**Streptomyces coelicolor SCO1388 – Putative mannose-1-phosphate guanyltransferase**

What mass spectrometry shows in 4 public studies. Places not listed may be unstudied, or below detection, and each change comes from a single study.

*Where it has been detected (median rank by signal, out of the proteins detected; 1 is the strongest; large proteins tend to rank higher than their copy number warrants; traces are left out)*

• cultured cells [#270 of 1900 (4 studies, 33 to 1000)]

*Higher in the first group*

• mycelium of Streptomyces coelicolor M1152 from batch fermentations; 65 h vs 33 h after inoculation (after vs before phosphate depletion): 2x (n=3)
• mycelium of Streptomyces coelicolor M1152 from batch fermentations vs mycelium of Streptomyces coelicolor M145 from batch fermentations; M1152 vs M145 at 33 h after inoculation: 1.7x (n=3)